NAD(P)H dehydrogenase (quinone) (VIT_04s0023g01320) in Vitis vinifera

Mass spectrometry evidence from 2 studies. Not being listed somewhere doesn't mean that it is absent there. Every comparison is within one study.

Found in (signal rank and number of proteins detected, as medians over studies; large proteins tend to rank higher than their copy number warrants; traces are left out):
leaf petiole  #1300 of 3900 (1 study)
leaf petiole (Vitis vinifera with Grapevine red blotch virus)  #1300 of 4000 (1 study)

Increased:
veraison vs pre-veraison — berry mesocarp of Niagara Rosada grapevine — 2.1× (n=3)
post-veraison vs pre-veraison — berry mesocarp of Niagara Rosada grapevine — 6.1× (n=3)
post-veraison vs veraison — berry mesocarp of Niagara Rosada grapevine — 3× (n=3)